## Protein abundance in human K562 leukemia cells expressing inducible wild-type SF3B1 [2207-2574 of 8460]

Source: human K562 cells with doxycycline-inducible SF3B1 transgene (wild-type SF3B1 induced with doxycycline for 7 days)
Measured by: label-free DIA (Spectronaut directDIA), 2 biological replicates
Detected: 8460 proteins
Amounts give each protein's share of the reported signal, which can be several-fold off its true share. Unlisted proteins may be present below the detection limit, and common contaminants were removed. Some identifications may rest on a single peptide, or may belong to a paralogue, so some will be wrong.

| Gene name | Protein id | Name | Abundance (ppm) |
| --- | --- | --- | --- |
| RABEPK | Q7Z6M1 | Rab9 effector protein with kelch motifs | 81 |
| SARS2 | Q9NP81 | Serine--tRNA ligase, mitochondrial | 81 |
| PSMB9 | P28065 | Proteasome subunit beta type-9 | 81 |
| ALDH16A1 | Q8IZ83 | Aldehyde dehydrogenase family 16 member A1 | 81 |
| RAD21 | O60216 | Double-strand-break repair protein rad21 homolog | 81 |
| POLR2A | P24928 | DNA-directed RNA polymerase II subunit RPB1 | 81 |
| DPP7 | Q9UHL4 | Dipeptidyl peptidase 2 | 81 |
| PMM2 | O15305 | Phosphomannomutase 2 | 81 |
| ORC3 | Q9UBD5 | Origin recognition complex subunit 3 | 81 |
| RFC3 | P40938 | Replication factor C subunit 3 | 81 |
| ILKAP | Q9H0C8 | Integrin-linked kinase-associated serine/threonine phosphatase 2C | 81 |
| CUL4B | Q13620 | Cullin-4B | 81 |
| AASDHPPT | Q9NRN7 | L-aminoadipate-semialdehyde dehydrogenase-phosphopantetheinyl transferase | 81 |
| LRRFIP2 | Q9Y608 | Leucine-rich repeat flightless-interacting protein 2 | 81 |
| MRPS9 | P82933 | Small ribosomal subunit protein uS9m | 81 |
| TRAFD1 | O14545 | TRAF-type zinc finger domain-containing protein 1 | 81 |
| PPP2CA | P67775 | Serine/threonine-protein phosphatase 2A catalytic subunit alpha isoform | 81 |
| HERC4 | Q5GLZ8 | Probable E3 ubiquitin-protein ligase HERC4 | 81 |
| TBC1D23 | Q9NUY8 | TBC1 domain family member 23 | 81 |
| DNM1 | Q05193 | Dynamin-1 | 80 |
| ZNF622 | Q969S3 | Cytoplasmic 60S subunit biogenesis factor ZNF622 | 80 |
| SREK1 | Q8WXA9 | Splicing regulatory glutamine/lysine-rich protein 1 | 80 |
| SNX6 | Q9UNH7 | Sorting nexin-6 | 80 |
| IWS1 | Q96ST2 | Protein IWS1 homolog | 80 |
| EMC2 | Q15006 | ER membrane protein complex subunit 2 | 80 |
| BAG3 | O95817 | BAG family molecular chaperone regulator 3 | 80 |
| ALDH5A1 | P51649 | Succinate-semialdehyde dehydrogenase, mitochondrial | 80 |
| PAPSS1 | O43252 | Bifunctional 3'-phosphoadenosine 5'-phosphosulfate synthase 1 | 80 |
| SUCLG1 | P53597 | Succinate--CoA ligase [ADP/GDP-forming] subunit alpha, mitochondrial | 80 |
| MRPL24 | Q96A35 | Large ribosomal subunit protein uL24m | 80 |
| AARSD1 | Q9BTE6 | Alanyl-tRNA editing protein Aarsd1 | 80 |
| HGF | P14210 | Hepatocyte growth factor | 80 |
| RELA | Q04206 | Transcription factor p65 | 80 |
| HSBP1 | O75506 | Heat shock factor-binding protein 1 | 80 |
| WDR33 | Q9C0J8 | pre-mRNA 3' end processing protein WDR33 | 80 |
| CUL5 | Q93034 | Cullin-5 | 80 |
| ZNHIT2 | Q9UHR6 | Zinc finger HIT domain-containing protein 2 | 80 |
| SSR3 | Q9UNL2 | Translocon-associated protein subunit gamma | 80 |
| NDUFS6 | O75380 | NADH dehydrogenase [ubiquinone] iron-sulfur protein 6, mitochondrial | 80 |
| DDX20 | Q9UHI6 | Probable ATP-dependent RNA helicase DDX20 | 79 |
| RMDN3 | Q96TC7 | Regulator of microtubule dynamics protein 3 | 79 |
| NELFCD | Q8IXH7 | Negative elongation factor C/D | 79 |
| SMARCC2 | Q8TAQ2 | SWI/SNF complex subunit SMARCC2 | 79 |
| NELFA | Q9H3P2 | Negative elongation factor A | 79 |
| H2AC20/H2AC18 | Q16777 | Histone H2A type 2-C | 79 |
| ATL2 | Q8NHH9 | Atlastin-2 | 79 |
| DTYMK | P23919 | Thymidylate kinase | 79 |
| DUS3L | Q96G46 | tRNA-dihydrouridine(47) synthase [NAD(P)(+)]-like | 79 |
| CAPZA2 | P47755 | F-actin-capping protein subunit alpha-2 | 79 |
| SLC4A1AP | Q9BWU0 | Kanadaptin | 78 |
| WTAP | Q15007 | Pre-mRNA-splicing regulator WTAP | 78 |
| DCUN1D5 | Q9BTE7 | DCN1-like protein 5 | 78 |
| CTBP1 | Q13363 | C-terminal-binding protein 1 | 78 |
| PEX6 | Q13608 | Peroxisomal ATPase PEX6 | 78 |
| PDLIM5 | Q96HC4 | PDZ and LIM domain protein 5 | 78 |
| NOB1 | Q9ULX3 | RNA-binding protein NOB1 | 78 |
| WIPF1 | O43516 | WAS/WASL-interacting protein family member 1 | 78 |
| RHOT1 | Q8IXI2 | Mitochondrial Rho GTPase 1 | 78 |
| CUL1 | Q13616 | Cullin-1 | 78 |
| WDR26 | Q9H7D7 | WD repeat-containing protein 26 | 78 |
| AATF | Q9NY61 | Protein AATF | 78 |
| CPNE8 | Q86YQ8 | Copine-8 | 78 |
| PHIP | Q8WWQ0 | PH-interacting protein | 78 |
| CCDC47 | Q96A33 | PAT complex subunit CCDC47 | 78 |
| PIN1 | Q13526 | Peptidyl-prolyl cis-trans isomerase NIMA-interacting 1 | 78 |
| INPPL1 | O15357 | Phosphatidylinositol 3,4,5-trisphosphate 5-phosphatase 2 | 78 |
| ZMPSTE24 | O75844 | CAAX prenyl protease 1 homolog | 78 |
| PPM1B | O75688 | Protein phosphatase 1B | 78 |
| GMPPA | Q96IJ6 | Mannose-1-phosphate guanylyltransferase regulatory subunit alpha | 78 |
| CHMP4A | Q9BY43 | Charged multivesicular body protein 4a | 78 |
| COPS3 | Q9UNS2 | COP9 signalosome complex subunit 3 | 78 |
| INTS1 | Q8N201 | Integrator complex subunit 1 | 77 |
| EHD3 | Q9NZN3 | EH domain-containing protein 3 | 77 |
| GTF2F1 | P35269 | General transcription factor IIF subunit 1 | 77 |
| KIF22 | Q14807 | Kinesin-like protein KIF22 | 77 |
| CLINT1 | Q14677 | Clathrin interactor 1 | 77 |
| BNIP1 | Q12981 | Vesicle transport protein SEC20 | 77 |
| BRI3BP | Q8WY22 | BRI3-binding protein | 77 |
| TNKS1BP1 | Q9C0C2 | 182 kDa tankyrase-1-binding protein | 77 |
| AAMDC | Q9H7C9 | Mth938 domain-containing protein | 77 |
| SUCLG2 | Q96I99 | Succinate--CoA ligase [GDP-forming] subunit beta, mitochondrial | 77 |
| ARID3A | Q99856 | AT-rich interactive domain-containing protein 3A | 77 |
| BCR | P11274 | Breakpoint cluster region protein | 77 |
| DFFA | O00273 | DNA fragmentation factor subunit alpha | 77 |
| UFC1 | Q9Y3C8 | Ubiquitin-fold modifier-conjugating enzyme 1 | 77 |
| BMS1 | Q14692 | Ribosome biogenesis protein BMS1 homolog | 77 |
| MRPL55 | Q7Z7F7 | Large ribosomal subunit protein mL55 | 77 |
| GPN1 | Q9HCN4 | GPN-loop GTPase 1 | 77 |
| ROCK2 | O75116 | Rho-associated protein kinase 2 | 77 |
| CFAP20 | Q9Y6A4 | Cilia- and flagella-associated protein 20 | 77 |
| ATP5MJ | P56378 | ATP synthase F(0) complex subunit j, mitochondrial | 77 |
| CLPP | Q16740 | ATP-dependent Clp protease proteolytic subunit, mitochondrial | 77 |
| C9orf78 | Q9NZ63 | Splicing factor C9orf78 | 77 |
| RPS19BP1 | Q86WX3 | Active regulator of SIRT1 | 76 |
| ARHGAP1 | Q07960 | Rho GTPase-activating protein 1 | 76 |
| POLR3A | O14802 | DNA-directed RNA polymerase III subunit RPC1 | 76 |
| POFUT1 | Q9H488 | GDP-fucose protein O-fucosyltransferase 1 | 76 |
| PREB | Q9HCU5 | Guanine nucleotide-exchange factor SEC12 | 76 |
| SLC43A3 | Q8NBI5 | Equilibrative nucleobase transporter 1 | 76 |
| CDC34 | P49427 | Ubiquitin-conjugating enzyme E2 R1 | 76 |
| GOLPH3 | Q9H4A6 | Golgi phosphoprotein 3 | 76 |
| NCBP2 | P52298 | Nuclear cap-binding protein subunit 2 | 76 |
| CPPED1 | Q9BRF8 | Serine/threonine-protein phosphatase CPPED1 | 76 |
| LDB1 | Q86U70 | LIM domain-binding protein 1 | 76 |
| PEPD | P12955 | Xaa-Pro dipeptidase | 76 |
| CNN2 | Q99439 | Calponin-2 | 76 |
| CLASP1 | Q7Z460 | CLIP-associating protein 1 | 76 |
| EHD4 | Q9H223 | EH domain-containing protein 4 | 76 |
| CISD1 | Q9NZ45 | CDGSH iron-sulfur domain-containing protein 1 | 76 |
| PXMP2 | Q9NR77 | Peroxisomal membrane protein 2 | 76 |
| GRK2 | P25098 | Beta-adrenergic receptor kinase 1 | 76 |
| CFAP298 | P57076 | Cilia- and flagella-associated protein 298 | 76 |
| AKAP8L | Q9ULX6 | A-kinase anchor protein 8-like | 76 |
| SIN3A | Q96ST3 | Paired amphipathic helix protein Sin3a | 76 |
| BBC3 | Q9BXH1 | Bcl-2-binding component 3, isoforms 1/2 | 76 |
| ACBD3 | Q9H3P7 | Golgi resident protein GCP60 | 76 |
| BST2 | Q10589 | Bone marrow stromal antigen 2 | 76 |
| MT-ND3 | P03897 | NADH-ubiquinone oxidoreductase chain 3 | 76 |
| CLIC4 | Q9Y696 | Chloride intracellular channel protein 4 | 76 |
| DCAF13 | Q9NV06 | DDB1- and CUL4-associated factor 13 | 76 |
| LEO1 | Q8WVC0 | RNA polymerase-associated protein LEO1 | 76 |
| RDH13 | Q8NBN7 | Retinol dehydrogenase 13 | 76 |
| TP53RK | Q96S44 | EKC/KEOPS complex subunit TP53RK | 76 |
| PPP6R1 | Q9UPN7 | Serine/threonine-protein phosphatase 6 regulatory subunit 1 | 75 |
| PTP4A2 | Q12974 | Protein tyrosine phosphatase type IVA 2 | 75 |
| SUPT5H | O00267 | Transcription elongation factor SPT5 | 75 |
| REEP5 | Q00765 | Receptor expression-enhancing protein 5 | 75 |
| RRP8 | O43159 | Ribosomal RNA-processing protein 8 | 75 |
| HYPK | Q9NX55 | Huntingtin-interacting protein K | 75 |
| NBN | O60934 | Nibrin | 75 |
| FIS1 | Q9Y3D6 | Mitochondrial fission 1 protein | 75 |
| PKP3 | Q9Y446 | Plakophilin-3 | 75 |
| CSNK1A1 | P48729 | Casein kinase I isoform alpha | 75 |
| AUP1 | Q9Y679 | Lipid droplet-regulating VLDL assembly factor AUP1 | 75 |
| NUP188 | Q5SRE5 | Nucleoporin NUP188 | 75 |
| GPHN | Q9NQX3 | Gephyrin | 75 |
| CDC16 | Q13042 | Cell division cycle protein 16 homolog | 75 |
| PUM1 | Q14671 | Pumilio homolog 1 | 75 |
| F11R | Q9Y624 | Junctional adhesion molecule A | 75 |
| TRAPPC8 | Q9Y2L5 | Trafficking protein particle complex subunit 8 | 75 |
| SMARCD2 | Q92925 | SWI/SNF-related matrix-associated actin-dependent regulator of chromatin subfamily D member 2 | 75 |
| DLGAP5 | Q15398 | Disks large-associated protein 5 | 75 |
| HMGN4 | O00479 | High mobility group nucleosome-binding domain-containing protein 4 | 75 |
| ITGB1 | P05556 | Integrin beta-1 | 75 |
| NVL | O15381 | Nuclear valosin-containing protein-like | 75 |
| DNTTIP2 | Q5QJE6 | Deoxynucleotidyltransferase terminal-interacting protein 2 | 75 |
| EXOSC5 | Q9NQT4 | Exosome complex component RRP46 | 75 |
| PDCD2L | Q9BRP1 | Programmed cell death protein 2-like | 75 |
| CUX1 | P39880 | Homeobox protein cut-like 1 | 75 |
| PPP1R9B | Q96SB3 | Neurabin-2 | 75 |
| SMYD5 | Q6GMV2 | Protein-lysine N-trimethyltransferase SMYD5 | 74 |
| ACSM3 | Q53FZ2 | Acyl-coenzyme A synthetase ACSM3, mitochondrial | 74 |
| MRPS24 | Q96EL2 | Small ribosomal subunit protein uS3m | 74 |
| SCARB2 | Q14108 | Lysosome membrane protein 2 | 74 |
| CDK7 | P50613 | Cyclin-dependent kinase 7 | 74 |
| SCRIB | Q14160 | Protein scribble homolog | 74 |
| CUTC | Q9NTM9 | Copper homeostasis protein cutC homolog | 74 |
| CHAF1B | Q13112 | Chromatin assembly factor 1 subunit B | 74 |
| UBE2T | Q9NPD8 | Ubiquitin-conjugating enzyme E2 T | 74 |
| NCOR2 | Q9Y618 | Nuclear receptor corepressor 2 | 74 |
| STAT3 | P40763 | Signal transducer and activator of transcription 3 | 74 |
| PRKCA | P17252 | Protein kinase C alpha type | 74 |
| BID | P55957 | BH3-interacting domain death agonist | 74 |
| RAB8B | Q92930 | Ras-related protein Rab-8B | 74 |
| CTH | P32929 | Cystathionine gamma-lyase | 74 |
| MLLT11 | Q13015 | Protein AF1q | 74 |
| RDH14 | Q9HBH5 | Retinol dehydrogenase 14 | 74 |
| HMGN5 | P82970 | High mobility group nucleosome-binding domain-containing protein 5 | 74 |
| MARK3 | P27448 | MAP/microtubule affinity-regulating kinase 3 | 73 |
| NUP50 | Q9UKX7 | Nuclear pore complex protein Nup50 | 73 |
| ALG5 | Q9Y673 | Dolichyl-phosphate beta-glucosyltransferase | 73 |
| HDHD5 | Q9BXW7 | Haloacid dehalogenase-like hydrolase domain-containing 5 | 73 |
| RANBP3 | Q9H6Z4 | Ran-binding protein 3 | 73 |
| TMT1A | Q9H8H3 | Thiol S-methyltransferase TMT1A | 73 |
| SEC63 | Q9UGP8 | Translocation protein SEC63 homolog | 73 |
| FOXRED1 | Q96CU9 | FAD-dependent oxidoreductase domain-containing protein 1 | 73 |
| RRAS2 | P62070 | Ras-related protein R-Ras2 | 73 |
| EMC8 | O43402 | ER membrane protein complex subunit 8 | 73 |
| RNF181 | Q9P0P0 | E3 ubiquitin-protein ligase RNF181 | 73 |
| NDUFB5 | O43674 | NADH dehydrogenase [ubiquinone] 1 beta subcomplex subunit 5, mitochondrial | 73 |
| VAMP8 | Q9BV40 | Vesicle-associated membrane protein 8 | 73 |
| ZMYND8 | Q9ULU4 | MYND-type zinc finger-containing chromatin reader ZMYND8 | 73 |
| NT5C | Q8TCD5 | 5'(3')-deoxyribonucleotidase, cytosolic type | 73 |
| GTF3C4 | Q9UKN8 | General transcription factor 3C polypeptide 4 | 73 |
| FDX1 | P10109 | Adrenodoxin, mitochondrial | 73 |
| TRMT10C | Q7L0Y3 | tRNA methyltransferase 10 homolog C | 73 |
| TBCD | Q9BTW9 | Tubulin-specific chaperone D | 73 |
| NLE1 | Q9NVX2 | Notchless protein homolog 1 | 73 |
| ATP2B1 | P20020 | Plasma membrane calcium-transporting ATPase 1 | 73 |
| PITPNB | P48739 | Phosphatidylinositol transfer protein beta isoform | 73 |
| ZW10 | O43264 | Centromere/kinetochore protein zw10 homolog | 73 |
| SHTN1 | A0MZ66 | Shootin-1 | 73 |
| COG5 | Q9UP83 | Conserved oligomeric Golgi complex subunit 5 | 73 |
| MICAL2 | O94851 | [F-actin]-monooxygenase MICAL2 | 73 |
| PRRC2B | Q5JSZ5 | Protein PRRC2B | 73 |
| PTK2 | Q05397 | Focal adhesion kinase 1 | 73 |
| ERMP1 | Q7Z2K6 | Endoplasmic reticulum metallopeptidase 1 | 73 |
| SLC2A1 | P11166 | Solute carrier family 2, facilitated glucose transporter member 1 | 73 |
| MRPL9 | Q9BYD2 | Large ribosomal subunit protein bL9m | 73 |
| MT-ATP8 | P03928 | ATP synthase F(0) complex subunit 8 | 73 |
| TLE3 | Q04726 | Transducin-like enhancer protein 3 | 72 |
| GCSH | P23434 | Glycine cleavage system H protein, mitochondrial | 72 |
| SP140L | Q9H930 | Nuclear body protein SP140-like protein | 72 |
| RBM27 | Q9P2N5 | RNA-binding protein 27 | 72 |
| MCAT | Q8IVS2 | Malonyl-CoA-acyl carrier protein transacylase, mitochondrial | 72 |
| CEP43 | O95684 | Centrosomal protein 43 | 72 |
| DCTN3 | O75935 | Dynactin subunit 3 | 72 |
| RAMAC | Q9BTL3 | RNA guanine-N7 methyltransferase activating subunit | 72 |
| TOMM6 | Q96B49 | Mitochondrial import receptor subunit TOM6 homolog | 72 |
| VPS25 | Q9BRG1 | Vacuolar protein-sorting-associated protein 25 | 72 |
| CCDC86 | Q9H6F5 | Coiled-coil domain-containing protein 86 | 72 |
| ISG15 | P05161 | Ubiquitin-like protein ISG15 | 72 |
| NES | P48681 | Nestin | 72 |
| ATP6V0A1 | Q93050 | V-type proton ATPase 116 kDa subunit a 1 | 72 |
| THUMPD3 | Q9BV44 | tRNA (guanine(6)-N(2))-methyltransferase THUMP3 | 72 |
| POLR1A | O95602 | DNA-directed RNA polymerase I subunit RPA1 | 72 |
| FAM98A | Q8NCA5 | Protein FAM98A | 72 |
| PDS5A | Q29RF7 | Sister chromatid cohesion protein PDS5 homolog A | 72 |
| TRIP10 | Q15642 | Cdc42-interacting protein 4 | 72 |
| LAMTOR3 | Q9UHA4 | Ragulator complex protein LAMTOR3 | 72 |
| TIMM10 | P62072 | Mitochondrial import inner membrane translocase subunit Tim10 | 72 |
| CLASP2 | O75122 | CLIP-associating protein 2 | 72 |
| ZNF318 | Q5VUA4 | Zinc finger protein 318 | 71 |
| MMUT | P22033 | Methylmalonyl-CoA mutase, mitochondrial | 71 |
| BAG5 | Q9UL15 | BAG family molecular chaperone regulator 5 | 71 |
| UBE2R2 | Q712K3 | Ubiquitin-conjugating enzyme E2 R2 | 71 |
| MRPL2 | Q5T653 | Large ribosomal subunit protein uL2m | 71 |
| KSR1 | Q8IVT5 | Kinase suppressor of Ras 1 | 71 |
| MIX23 | Q4VC31 | Protein MIX23 | 71 |
| CEP170 | Q5SW79 | Centrosomal protein of 170 kDa | 71 |
| MOB4 | Q9Y3A3 | MOB-like protein phocein | 71 |
| CYB5R1 | Q9UHQ9 | NADH-cytochrome b5 reductase 1 | 71 |
| GGA2 | Q9UJY4 | ADP-ribosylation factor-binding protein GGA2 | 71 |
| ROMO1 | P60602 | Reactive oxygen species modulator 1 | 71 |
| MRPS7 | Q9Y2R9 | Small ribosomal subunit protein uS7m | 71 |
| ELOVL5 | Q9NYP7 | Very long chain fatty acid elongase 5 | 71 |
| LRBA | P50851 | Lipopolysaccharide-responsive and beige-like anchor protein | 71 |
| PRP4K | Q13523 | Serine/threonine-protein kinase PRP4 homolog | 71 |
| MRPL18 | Q9H0U6 | Large ribosomal subunit protein uL18m | 71 |
| MAP4K4 | O95819 | Mitogen-activated protein kinase kinase kinase kinase 4 | 71 |
| MRPS21 | P82921 | Small ribosomal subunit protein bS21m | 71 |
| RNF114 | Q9Y508 | E3 ubiquitin-protein ligase RNF114 | 71 |
| GYG1 | P46976 | Glycogenin-1 | 71 |
| KIF14 | Q15058 | Kinesin-like protein KIF14 | 71 |
| PLCB3 | Q01970 | 1-phosphatidylinositol 4,5-bisphosphate phosphodiesterase beta-3 | 71 |
| UBQLN4 | Q9NRR5 | Ubiquilin-4 | 71 |
| TRIM33 | Q9UPN9 | E3 ubiquitin-protein ligase TRIM33 | 71 |
| TRMT1 | Q9NXH9 | tRNA (guanine(26)-N(2))-dimethyltransferase | 71 |
| METTL1 | Q9UBP6 | tRNA (guanine-N(7)-)-methyltransferase | 71 |
| SMN1 | Q16637 | Survival motor neuron protein | 71 |
| FYCO1 | Q9BQS8 | FYVE and coiled-coil domain-containing protein 1 | 71 |
| UTP3 | Q9NQZ2 | Something about silencing protein 10 | 71 |
| KYAT3 | Q6YP21 | Kynurenine--oxoglutarate transaminase 3 | 71 |
| KDM3B | Q7LBC6 | Lysine-specific demethylase 3B | 70 |
| MRPL20 | Q9BYC9 | Large ribosomal subunit protein bL20m | 70 |
| KBTBD2 | Q8IY47 | Kelch repeat and BTB domain-containing protein 2 | 70 |
| PAM16 | Q9Y3D7 | Mitochondrial import inner membrane translocase subunit TIM16 | 70 |
| VPS16 | Q9H269 | Vacuolar protein sorting-associated protein 16 homolog | 70 |
| PRKACA | P17612 | cAMP-dependent protein kinase catalytic subunit alpha | 70 |
| DRG2 | P55039 | Developmentally-regulated GTP-binding protein 2 | 70 |
| RETREG3 | Q86VR2 | Reticulophagy regulator 3 | 70 |
| MRPL50 | Q8N5N7 | Large ribosomal subunit protein mL50 | 70 |
| ACAA1 | P09110 | 3-ketoacyl-CoA thiolase, peroxisomal | 70 |
| PPP1R10 | Q96QC0 | Serine/threonine-protein phosphatase 1 regulatory subunit 10 | 70 |
| DERPC | P0CG12 | Decreased expression in renal and prostate cancer protein | 70 |
| GLB1 | P16278 | Beta-galactosidase | 70 |
| MRPL43 | Q8N983 | Large ribosomal subunit protein mL43 | 70 |
| TBC1D24 | Q9ULP9 | TBC1 domain family member 24 | 70 |
| PDXP | Q96GD0 | Chronophin | 70 |
| AGO2 | Q9UKV8 | Protein argonaute-2 | 70 |
| COG7 | P83436 | Conserved oligomeric Golgi complex subunit 7 | 70 |
| ORC2 | Q13416 | Origin recognition complex subunit 2 | 70 |
| SPOUT1 | Q5T280 | 28S rRNA (uridine-N(3))-methyltransferase | 70 |
| POLG | P54098 | DNA polymerase subunit gamma-1 | 70 |
| KDM2A | Q9Y2K7 | Lysine-specific demethylase 2A | 70 |
| MGST2 | Q99735 | Microsomal glutathione S-transferase 2 | 70 |
| PELO | Q9BRX2 | Protein pelota homolog | 70 |
| CYB5B | O43169 | Cytochrome b5 type B | 69 |
| ACADSB | P45954 | Short/branched chain specific acyl-CoA dehydrogenase, mitochondrial | 69 |
| ASAH1 | Q13510 | Acid ceramidase | 69 |
| COX7B | P24311 | Cytochrome c oxidase subunit 7B, mitochondrial | 69 |
| SUGP2 | Q8IX01 | SURP and G-patch domain-containing protein 2 | 69 |
| NIT2 | Q9NQR4 | Omega-amidase NIT2 | 69 |
| SMAD2 | Q15796 | Mothers against decapentaplegic homolog 2 | 69 |
| QNG1 | Q5T6V5 | Queuosine 5'-phosphate N-glycosylase/hydrolase | 69 |
| TTC27 | Q6P3X3 | Tetratricopeptide repeat protein 27 | 69 |
| KEAP1 | Q14145 | Kelch-like ECH-associated protein 1 | 69 |
| PXN | P49023 | Paxillin | 69 |
| SYMPK | Q92797 | Symplekin | 69 |
| TRIR | Q9BQ61 | Telomerase RNA component interacting RNase | 69 |
| RASSF9 | O75901 | Ras association domain-containing protein 9 | 69 |
| CRK | P46108 | Adapter molecule crk | 69 |
| GPD2 | P43304 | Glycerol-3-phosphate dehydrogenase, mitochondrial | 69 |
| CD55 | P08174 | Complement decay-accelerating factor | 69 |
| SEC24A | O95486 | Protein transport protein Sec24A | 69 |
| ABT1 | Q9ULW3 | Activator of basal transcription 1 | 69 |
| DNAJB11 | Q9UBS4 | DnaJ homolog subfamily B member 11 | 69 |
| CPNE1 | Q99829 | Copine-1 | 69 |
| YIF1B | Q5BJH7 | Protein YIF1B | 69 |
| ACADS | P16219 | Short-chain specific acyl-CoA dehydrogenase, mitochondrial | 69 |
| NIPSNAP3A | Q9UFN0 | Protein NipSnap homolog 3A | 69 |
| ARIH1 | Q9Y4X5 | E3 ubiquitin-protein ligase ARIH1 | 69 |
| TFB1M | Q8WVM0 | Dimethyladenosine transferase 1, mitochondrial | 69 |
| GLRX | P35754 | Glutaredoxin-1 | 69 |
| DCTD | P32321 | Deoxycytidylate deaminase | 69 |
| YLPM1 | P49750 | YLP motif-containing protein 1 | 69 |
| ERAP1 | Q9NZ08 | Endoplasmic reticulum aminopeptidase 1 | 68 |
| NSUN4 | Q96CB9 | 5-cytosine rRNA methyltransferase NSUN4 | 68 |
| PHKB | Q93100 | Phosphorylase b kinase regulatory subunit beta | 68 |
| MRPL14 | Q6P1L8 | Large ribosomal subunit protein uL14m | 68 |
| TIMM8A | O60220 | Mitochondrial import inner membrane translocase subunit Tim8 A | 68 |
| MRPS17 | Q9Y2R5 | Small ribosomal subunit protein uS17m | 68 |
| ACAA2 | P42765 | 3-ketoacyl-CoA thiolase, mitochondrial | 68 |
| CNPY3 | Q9BT09 | Protein canopy homolog 3 | 68 |
| PRC1 | O43663 | Protein regulator of cytokinesis 1 | 68 |
| NUP58 | Q9BVL2 | Nucleoporin p58/p45 | 68 |
| PDE12 | Q6L8Q7 | 2',5'-phosphodiesterase 12 | 68 |
| PLBD2 | Q8NHP8 | Putative phospholipase B-like 2 | 68 |
| KLC4 | Q9NSK0 | Kinesin light chain 4 | 68 |
| CSTF2T | Q9H0L4 | Cleavage stimulation factor subunit 2 tau variant | 68 |
| IRF2BP2 | Q7Z5L9 | Interferon regulatory factor 2-binding protein 2 | 68 |
| PCCB | P05166 | Propionyl-CoA carboxylase beta chain, mitochondrial | 68 |
| TCAF2 | A6NFQ2 | TRPM8 channel-associated factor 2 | 68 |
| MVB12A | Q96EY5 | Multivesicular body subunit 12A | 68 |
| IPO8 | O15397 | Importin-8 | 68 |
| ACTR1A | P61163 | Alpha-centractin | 68 |
| LSM14A | Q8ND56 | Protein LSM14 homolog A | 68 |
| NRM | Q8IXM6 | Nurim | 68 |
| MICOS10 | Q5TGZ0 | MICOS complex subunit MIC10 | 68 |
| GSN | P06396 | Gelsolin | 68 |
| MAPK3 | P27361 | Mitogen-activated protein kinase 3 | 68 |
| PIH1D1 | Q9NWS0 | PIH1 domain-containing protein 1 | 68 |
| ASF1B | Q9NVP2 | Histone chaperone ASF1B | 68 |
| CPT1A | P50416 | Carnitine O-palmitoyltransferase 1, liver isoform | 68 |
| MRPS28 | Q9Y2Q9 | Small ribosomal subunit protein bS1m | 68 |
| REPIN1 | Q9BWE0 | DNA-binding protein REPIN1 | 67 |
| MAPRE2 | Q15555 | Microtubule-associated protein RP/EB family member 2 | 67 |
| TFCP2 | Q12800 | Alpha-globin transcription factor CP2 | 67 |
| ANO6 | Q4KMQ2 | Anoctamin-6 | 67 |
| RASGRF2 | O14827 | Ras-specific guanine nucleotide-releasing factor 2 | 67 |
| NELFB | Q8WX92 | Negative elongation factor B | 67 |
| FRG1 | Q14331 | Protein FRG1 | 67 |
| EPHB6 | O15197 | Ephrin type-B receptor 6 | 67 |
| MRPS11 | P82912 | Small ribosomal subunit protein uS11m | 67 |
| PDK1 | Q15118 | [Pyruvate dehydrogenase (acetyl-transferring)] kinase isozyme 1, mitochondrial | 67 |
| CIZ1 | Q9ULV3 | Cip1-interacting zinc finger protein | 67 |
| MPC2 | O95563 | Mitochondrial pyruvate carrier 2 | 67 |
| TMEM245 | Q9H330 | Transmembrane protein 245 | 67 |
| NDC1 | Q9BTX1 | Nucleoporin NDC1 | 67 |
| SLC37A4 | O43826 | Glucose-6-phosphate exchanger SLC37A4 | 67 |
| COA3 | Q9Y2R0 | Cytochrome c oxidase assembly factor 3 homolog, mitochondrial | 67 |
| MRM1 | Q6IN84 | rRNA methyltransferase 1, mitochondrial | 67 |
| PRKAR1B | P31321 | cAMP-dependent protein kinase type I-beta regulatory subunit | 67 |
| BROX | Q5VW32 | BRO1 domain-containing protein BROX | 67 |
| STAM | Q92783 | Signal transducing adapter molecule 1 | 67 |
| CMIP | Q8IY22 | C-Maf-inducing protein | 67 |
| SBNO2 | Q9Y2G9 | Protein strawberry notch homolog 2 | 67 |
| MMTAG2 | Q9BU76 | Multiple myeloma tumor-associated protein 2 | 67 |
| THEM6 | Q8WUY1 | Protein THEM6 | 67 |
| NARS2 | Q96I59 | Asparaginyl-tRNA synthetase | 67 |
| HEXIM1 | O94992 | Protein HEXIM1 | 67 |
| ECHDC1 | Q9NTX5 | Ethylmalonyl-CoA decarboxylase | 66 |
| POLR1B | Q9H9Y6 | DNA-directed RNA polymerase I subunit RPA2 | 66 |
| ZC3H18 | Q86VM9 | Zinc finger CCCH domain-containing protein 18 | 66 |
| NPM3 | O75607 | Nucleoplasmin-3 | 66 |
| RUFY1 | Q96T51 | RUN and FYVE domain-containing protein 1 | 66 |
| OXA1L | Q15070 | Mitochondrial inner membrane protein OXA1L | 66 |
| GMPR | P36959 | GMP reductase 1 | 66 |